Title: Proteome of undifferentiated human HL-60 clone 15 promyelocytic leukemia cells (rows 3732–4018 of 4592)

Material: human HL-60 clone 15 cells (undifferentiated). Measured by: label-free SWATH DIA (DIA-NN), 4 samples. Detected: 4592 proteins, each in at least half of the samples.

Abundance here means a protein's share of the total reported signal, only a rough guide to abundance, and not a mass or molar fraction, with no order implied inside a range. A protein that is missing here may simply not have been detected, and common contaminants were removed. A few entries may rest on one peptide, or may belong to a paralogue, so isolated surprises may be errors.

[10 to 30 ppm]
symbol	accession	protein_name
AACS	Q86V21	Acetoacetyl-CoA synthetase
ABCC1	P33527	Multidrug resistance-associated protein 1
ABCC4	O15439	ATP-binding cassette sub-family C member 4
ABCD1	P33897	ATP-binding cassette sub-family D member 1
ACADSB	P45954	Short/branched chain specific acyl-CoA dehydrogenase, mitochondrial
ACTR10	Q9NZ32	Actin-related protein 10
ADAP1	O75689	Arf-GAP with dual PH domain-containing protein 1
ADARB1	P78563	Double-stranded RNA-specific editase 1
AK1	P00568	Adenylate kinase isoenzyme 1
ANTXR2	P58335	Anthrax toxin receptor 2
ARHGAP18	Q8N392	Rho GTPase-activating protein 18
ARID2	Q68CP9	AT-rich interactive domain-containing protein 2
ARL6IP6	Q8N6S5	ADP-ribosylation factor-like protein 6-interacting protein 6
ASRGL1	Q7L266	Isoaspartyl peptidase/L-asparaginase
ATAD1	Q8NBU5	Outer mitochondrial transmembrane helix translocase
ATG13	O75143	Autophagy-related protein 13
ATRN	O75882	Attractin
BAG5	Q9UL15	BAG family molecular chaperone regulator 5
BAZ1A	Q9NRL2	Bromodomain adjacent to zinc finger domain protein 1A
BAZ2A	Q9UIF9	Bromodomain adjacent to zinc finger domain protein 2A
BCL2	P10415	Apoptosis regulator Bcl-2
BLOC1S5	Q8TDH9	Biogenesis of lysosome-related organelles complex 1 subunit 5
BNIP3	Q12983	BCL2/adenovirus E1B 19 kDa protein-interacting protein 3
BOD1L1	Q8NFC6	Biorientation of chromosomes in cell division protein 1-like 1
BRD1	O95696	Bromodomain-containing protein 1
BTAF1	O14981	TATA-binding protein-associated factor 172
CAMK1	Q14012	Calcium/calmodulin-dependent protein kinase type 1
CAMK2G	Q13555	Calcium/calmodulin-dependent protein kinase type II subunit gamma
CAMKK2	Q96RR4	Calcium/calmodulin-dependent protein kinase kinase 2
CASP4	P49662	Caspase-4
CBLL1	Q75N03	E3 ubiquitin-protein ligase Hakai
CCDC25	Q86WR0	Coiled-coil domain-containing protein 25
CCDC50	Q8IVM0	Coiled-coil domain-containing protein 50
CD300A	Q9UGN4	CMRF35-like molecule 8
CD9	P21926	CD9 antigen
CDC27	P30260	Cell division cycle protein 27 homolog
CDC42BPA	Q5VT25	Serine/threonine-protein kinase MRCK alpha
CDK8	P49336	Cyclin-dependent kinase 8
CDKAL1	Q5VV42	Threonylcarbamoyladenosine tRNA methylthiotransferase
CDS2	O95674	Phosphatidate cytidylyltransferase 2
CENPC	Q03188	Centromere protein C
CENPU	Q71F23	Centromere protein U
CEP43	O95684	Centrosomal protein 43
CFDP1	Q9UEE9	Craniofacial development protein 1
CHD1/CHD2	O14646	Chromodomain-helicase-DNA-binding protein 1
CHM	P24386	Rab proteins geranylgeranyltransferase component A 1
CHMP5	Q9NZZ3	Charged multivesicular body protein 5
CLASP2	O75122	CLIP-associating protein 2
CLCN3	P51790	H(+)/Cl(-) exchange transporter 3
CLN5	O75503	Bis(monoacylglycero)phosphate synthase CLN5
CORO2A	Q92828	Coronin-2A
COX14	Q96I36	Cytochrome c oxidase assembly protein COX14
CTDSPL2	Q05D32	CTD small phosphatase-like protein 2
CXCL8	P10145	Interleukin-8
D2HGDH	Q8N465	D-2-hydroxyglutarate dehydrogenase, mitochondrial
DHRS1	Q96LJ7	Dehydrogenase/reductase SDR family member 1
DHRS7B	Q6IAN0	Dehydrogenase/reductase SDR family member 7B
DHX30	Q7L2E3	ATP-dependent RNA helicase DHX30
DIS3L2	Q8IYB7	DIS3-like exonuclease 2
DOP1B	Q9Y3R5	Protein DOP1B
DTNBP1	Q96EV8	Dysbindin
DYNC2H1	Q8NCM8	Cytoplasmic dynein 2 heavy chain 1
DYNLT3	P51808	Dynein light chain Tctex-type 3
E2F4	Q16254	Transcription factor E2F4
EGLN1	Q9GZT9	Egl nine homolog 1
ENPP7/ENPP4	Q6UWV6	Ectonucleotide pyrophosphatase/phosphodiesterase family member 7
ERCC3	P19447	General transcription and DNA repair factor IIH helicase/translocase subunit XPB
EVL	Q9UI08	Ena/VASP-like protein
EXOC6	Q8TAG9	Exocyst complex component 6
EXTL2	Q9UBQ6	Exostosin-like 2
EYA3	Q99504	Protein phosphatase EYA3
FAM120B	Q96EK7	Constitutive coactivator of peroxisome proliferator-activated receptor gamma
FAM210A	Q96ND0	Protein FAM210A
FAM3C	Q92520	Protein FAM3C
FAR2	Q96K12	Fatty acyl-CoA reductase 2
FHOD1	Q9Y613	FH1/FH2 domain-containing protein 1
FLI1	Q01543	Friend leukemia integration 1 transcription factor
FOXRED1	Q96CU9	FAD-dependent oxidoreductase domain-containing protein 1
FRYL	O94915	Protein furry homolog-like
FUT4	P22083	Alpha-(1,3)-fucosyltransferase 4
GAA	P10253	Lysosomal alpha-glucosidase
GAPT	Q8N292	Protein GAPT
GDE1	Q9NZC3	Glycerophosphodiester phosphodiesterase 1
GGA2	Q9UJY4	ADP-ribosylation factor-binding protein GGA2
GLE1	Q53GS7	mRNA export factor GLE1
GMEB1	Q9Y692	Glucocorticoid modulatory element-binding protein 1
GNB1L	Q9BYB4	Guanine nucleotide-binding protein subunit beta-like protein 1
GOLGA5	Q8TBA6	Golgin subfamily A member 5
GOLGA7	Q7Z5G4	Golgin subfamily A member 7
GPX3	P22352	Glutathione peroxidase 3
GSK3B	P49841	Glycogen synthase kinase-3 beta
GTF2H1	P32780	General transcription factor IIH subunit 1
GTF3C6	Q969F1	General transcription factor 3C polypeptide 6
GTPBP10	A4D1E9	GTP-binding protein 10
GUF1	Q8N442	Translation factor GUF1, mitochondrial
HARS2	P49590	Histidine--tRNA ligase, mitochondrial
HDAC3	O15379	Histone deacetylase 3
HEATR5B	Q9P2D3	HEAT repeat-containing protein 5B
HELLS	Q9NRZ9	Lymphoid-specific helicase
HIP1	O00291	Huntingtin-interacting protein 1
HIRA	P54198	Protein HIRA
HPS6	Q86YV9	BLOC-2 complex member HPS6
HSDL1	Q3SXM5	Inactive hydroxysteroid dehydrogenase-like protein 1
HTT	P42858	Huntingtin
IBA57	Q5T440	Iron-sulfur cluster assembly factor IBA57, mitochondrial
IFITM2	Q01629	Interferon-induced transmembrane protein 2
IL16	Q14005	Pro-interleukin-16
INPP4A	Q96PE3	Inositol polyphosphate-4-phosphatase type I A
INTS14	Q96SY0	Integrator complex subunit 14
INTS6	Q9UL03	Integrator complex subunit 6
IRAG2	Q12912	Inositol 1,4,5-triphosphate receptor associated 2
ISG15	P05161	Ubiquitin-like protein ISG15
ITGA6	P23229	Integrin alpha-6
ITGAX	P20702	Integrin alpha-X
ITM2A	O43736	Integral membrane protein 2A
ITPR1	Q14643	Inositol 1,4,5-trisphosphate-gated calcium channel ITPR1
KAT7	O95251	Histone acetyltransferase KAT7
KAT8	Q9H7Z6	Histone acetyltransferase KAT8
KNTC1	P50748	Kinetochore-associated protein 1
LILRB3/LILRA6/LILRB2/…	O75022	Leukocyte immunoglobulin-like receptor subfamily B member 3
LIMA1	Q9UHB6	LIM domain and actin-binding protein 1
LRRC20	Q8TCA0	Leucine-rich repeat-containing protein 20
LRSAM1	Q6UWE0	E3 ubiquitin-protein ligase LRSAM1
LYRM7	Q5U5X0	Complex III assembly factor LYRM7
LYSMD2	Q8IV50	LysM and putative peptidoglycan-binding domain-containing protein 2
MCRIP1	C9JLW8	Mapk-regulated corepressor-interacting protein 1
MCTP2	Q6DN12	Multiple C2 and transmembrane domain-containing protein 2
MED17	Q9NVC6	Mediator of RNA polymerase II transcription subunit 17
MED23	Q9ULK4	Mediator of RNA polymerase II transcription subunit 23
MED24	O75448	Mediator of RNA polymerase II transcription subunit 24
MED30	Q96HR3	Mediator of RNA polymerase II transcription subunit 30
METTL5	Q9NRN9	rRNA N(6)-adenosine-methyltransferase METTL5
MICA	Q29983	MHC class I polypeptide-related sequence A
MICAL1	Q8TDZ2	[F-actin]-monooxygenase MICAL1
MIDEAS	Q6PJG2	Mitotic deacetylase-associated SANT domain protein
MIER1	Q8N108	Mesoderm induction early response protein 1
MPHOSPH8	Q99549	M-phase phosphoprotein 8
MRPS12	O15235	Small ribosomal subunit protein uS12m
MRPS18B	Q9Y676	Small ribosomal subunit protein mS40
MTF2	Q9Y483	Metal-response element-binding transcription factor 2
MTIF2	P46199	Translation initiation factor IF-2, mitochondrial
MTRES1	Q9P0P8	Mitochondrial transcription rescue factor 1
MYO1E	Q12965	Unconventional myosin-Ie
NAT1	P18440	Arylamine N-acetyltransferase 1
NBEAL2	Q6ZNJ1	Neurobeachin-like protein 2
NCDN	Q9UBB6	Neurochondrin
NCK1	P16333	SH2/SH3 adapter protein NCK1
NCKIPSD	Q9NZQ3	NCK-interacting protein with SH3 domain
NCOA4	Q13772	Nuclear receptor coactivator 4
NEK9	Q8TD19	Serine/threonine-protein kinase Nek9
NFS1	Q9Y697	Cysteine desulfurase
NIPBL	Q6KC79	Nipped-B-like protein
NKAP	Q8N5F7	NF-kappa-B-activating protein
NMNAT1	Q9HAN9	Nicotinamide/nicotinic acid mononucleotide adenylyltransferase 1
NMRAL1	Q9HBL8	NmrA-like family domain-containing protein 1
NOM1	Q5C9Z4	Nucleolar MIF4G domain-containing protein 1
NR2C2AP	Q86WQ0	Nuclear receptor 2C2-associated protein
NSMAF	Q92636	Protein FAN
NT5C1A	Q9BXI3	Cytosolic 5'-nucleotidase 1A
NUDT2	P50583	Bis(5'-nucleosyl)-tetraphosphatase [asymmetrical]
NUFIP2	Q7Z417	FMR1-interacting protein NUFIP2
NXF3	Q9H4D5	Nuclear RNA export factor 3
OR4X2	Q8NGF9	Olfactory receptor 4X2
ORC5	O43913	Origin recognition complex subunit 5
ORC6	Q9Y5N6	Origin recognition complex subunit 6
OSBPL5	Q9H0X9	Oxysterol-binding protein-related protein 5
OTULIN	Q96BN8	Ubiquitin thioesterase otulin
OXSM	Q9NWU1	3-oxoacyl-[acyl-carrier-protein] synthase, mitochondrial
P3H1	Q32P28	Prolyl 3-hydroxylase 1
PALS2	Q9NZW5	Protein PALS2
PDE6D	O43924	Retinal rod rhodopsin-sensitive cGMP 3',5'-cyclic phosphodiesterase subunit delta
PDP1	Q9P0J1	[Pyruvate dehydrogenase [acetyl-transferring]]-phosphatase 1, mitochondrial
PDPK1/PDPK2P	O15530	3-phosphoinositide-dependent protein kinase 1
PECAM1	P16284	Platelet endothelial cell adhesion molecule
PHKB	Q93100	Phosphorylase b kinase regulatory subunit beta
PHKG2	P15735	Phosphorylase b kinase gamma catalytic chain, liver/testis isoform
PI4KA	P42356	Phosphatidylinositol 4-kinase alpha
PIP4P2	Q8N4L2	Type 2 phosphatidylinositol 4,5-bisphosphate 4-phosphatase
PLIN2	Q99541	Perilipin-2
PNPLA6	Q8IY17	Patatin-like phospholipase domain-containing protein 6
POLR2G	P62487	DNA-directed RNA polymerase II subunit RPB7
PPP1R3D	O95685	Protein phosphatase 1 regulatory subunit 3D
PPP2R1B	P30154	Serine/threonine-protein phosphatase 2A 65 kDa regulatory subunit A beta isoform
PPP4R2	Q9NY27	Serine/threonine-protein phosphatase 4 regulatory subunit 2
PSD4	Q8NDX1	PH and SEC7 domain-containing protein 4
PTGS1	P23219	Prostaglandin G/H synthase 1
PUM2	Q8TB72	Pumilio homolog 2
PYCR1	P32322	Pyrroline-5-carboxylate reductase 1, mitochondrial
QTRT2	Q9H974	Queuine tRNA-ribosyltransferase accessory subunit 2
RAB33B	Q9H082	Ras-related protein Rab-33B
RAB43	Q86YS6	Ras-related protein Rab-43
RALGAPA2	Q2PPJ7	Ral GTPase-activating protein subunit alpha-2
RASA2	Q15283	Ras GTPase-activating protein 2
RASSF5	Q8WWW0	Ras association domain-containing protein 5
RBMX2	Q9Y388	RNA-binding motif protein, X-linked 2
RCSD1	Q6JBY9	CapZ-interacting protein
RDH13	Q8NBN7	Retinol dehydrogenase 13
REL	Q04864	Proto-oncogene c-Rel
RIF1	Q5UIP0	Telomere-associated protein RIF1
RMDN3	Q96TC7	Regulator of microtubule dynamics protein 3
RMND5A	Q9H871	E3 ubiquitin-protein transferase RMND5A
RNASEL	Q05823	2-5A-dependent ribonuclease
RPS6KA5/RPS6KA4	O75582	Ribosomal protein S6 kinase alpha-5
RPTOR	Q8N122	Regulatory-associated protein of mTOR
RSBN1	Q5VWQ0	Lysine-specific demethylase 9
RSRC2	Q7L4I2	Arginine/serine-rich coiled-coil protein 2
RWDD1	Q9H446	RWD domain-containing protein 1
SAAL1	Q96ER3	Protein SAAL1
SAP130	Q9H0E3	Histone deacetylase complex subunit SAP130
SATB1/SATB2	Q01826	DNA-binding protein SATB1
SCAF11	Q99590	Protein SCAF11
SCFD2	Q8WU76	Sec1 family domain-containing protein 2
SCYL2	Q6P3W7	SCY1-like protein 2
SDF2	Q99470	Stromal cell-derived factor 2
SDF4	Q9BRK5	45 kDa calcium-binding protein
SEPTIN5	Q99719	Septin-5
SERINC1	Q9NRX5	Serine incorporator 1
SIRT5	Q9NXA8	NAD-dependent protein deacylase sirtuin-5, mitochondrial
SLAIN2	Q9P270	SLAIN motif-containing protein 2
SLC12A9	Q9BXP2	Solute carrier family 12 member 9
SLC39A7	Q92504	Zinc transporter SLC39A7
SLC4A2	P04920	Anion exchange protein 2
SLC8B1	Q6J4K2	Mitochondrial sodium/calcium exchanger protein
SLFN13	Q68D06	Schlafen family member 13
SLPI	P03973	Antileukoproteinase
SMARCAD1	Q9H4L7	SWI/SNF-related matrix-associated actin-dependent regulator of chromatin subfamily A containing DEAD/H box 1
SPC24	Q8NBT2	Kinetochore protein Spc24
SPPL2A	Q8TCT8	Signal peptide peptidase-like 2A
SRA1	Q9HD15	Steroid receptor RNA activator 1
SREK1	Q8WXA9	Splicing regulatory glutamine/lysine-rich protein 1
SRPK3	Q9UPE1	SRSF protein kinase 3
STAG1	Q8WVM7	Cohesin subunit SA-1
STARD3NL	O95772	STARD3 N-terminal-like protein
STAU2	Q9NUL3	Double-stranded RNA-binding protein Staufen homolog 2
STRN3	Q13033	Striatin-3
STX17	P56962	Syntaxin-17
STX3	Q13277	Syntaxin-3
SURF1	Q15526	Surfeit locus protein 1
SYNE3	Q6ZMZ3	Nesprin-3
SYNRG	Q9UMZ2	Synergin gamma
TAF9B	Q9HBM6	Transcription initiation factor TFIID subunit 9B
TANGO2	Q6ICL3	Transport and Golgi organization protein 2 homolog
TAPBP	O15533	Tapasin
TASOR	Q9UK61	Protein TASOR
TBC1D9B	Q66K14	TBC1 domain family member 9B
TEX10	Q9NXF1	Testis-expressed protein 10
TFIP11	Q9UBB9	Tuftelin-interacting protein 11
TGFBRAP1	Q8WUH2	Transforming growth factor-beta receptor-associated protein 1
TIMM17B	O60830	Mitochondrial import inner membrane translocase subunit Tim17-B
TM9SF1	O15321	Transmembrane 9 superfamily member 1
TMED8	Q6PL24	Protein TMED8
TMEM209	Q96SK2	Transmembrane protein 209
TMPPE	Q6ZT21	Transmembrane protein with metallophosphoesterase domain
TMUB1	Q9BVT8	Transmembrane and ubiquitin-like domain-containing protein 1
TNFAIP2	Q03169	Tumor necrosis factor alpha-induced protein 2
TOR1B	O14657	Torsin-1B
TOX4	O94842	TOX high mobility group box family member 4
TRAPPC12	Q8WVT3	Trafficking protein particle complex subunit 12
TRAPPC2/TRAPPC2B	P0DI81	Trafficking protein particle complex subunit 2
TRAPPC9	Q96Q05	Trafficking protein particle complex subunit 9
TRIP10	Q15642	Cdc42-interacting protein 4
TSTD1	Q8NFU3	Thiosulfate:glutathione sulfurtransferase
UBA7	P41226	Ubiquitin-like modifier-activating enzyme 7
UBE4B	O95155	Ubiquitin conjugation factor E4 B
UFSP2	Q9NUQ7	Ufm1-specific protease 2
UNG	P13051	Uracil-DNA glycosylase
UPF2	Q9HAU5	Regulator of nonsense transcripts 2
URB2	Q14146	Unhealthy ribosome biogenesis protein 2 homolog
VCPIP1	Q96JH7	Deubiquitinating protein VCPIP1
VLDLR	P98155	Very low-density lipoprotein receptor
VPS51	Q9UID3	Vacuolar protein sorting-associated protein 51 homolog
VTI1A	Q96AJ9	Vesicle transport through interaction with t-SNAREs homolog 1A
WAC	Q9BTA9	WW domain-containing adapter protein with coiled-coil
WASHC2C	Q9Y4E1	WASH complex subunit 2C
WDR48	Q8TAF3	WD repeat-containing protein 48
WDR70	Q9NW82	WD repeat-containing protein 70
WDR76	Q9H967	WD repeat-containing protein 76
YIPF5	Q969M3	Protein YIPF5
YLPM1	P49750	YLP motif-containing protein 1
YRDC	Q86U90	Threonylcarbamoyl-AMP synthase
YTHDF1	Q9BYJ9	YTH domain-containing family protein 1
ZDHHC6	Q9H6R6	Palmitoyltransferase ZDHHC6
ZEB2	O60315	Zinc finger E-box-binding homeobox 2
ZFAND6	Q6FIF0	AN1-type zinc finger protein 6
ZFP91	Q96JP5	E3 ubiquitin-protein ligase ZFP91
ZNF384	Q8TF68	Zinc finger protein 384
ZNF768	Q9H5H4	Zinc finger protein 768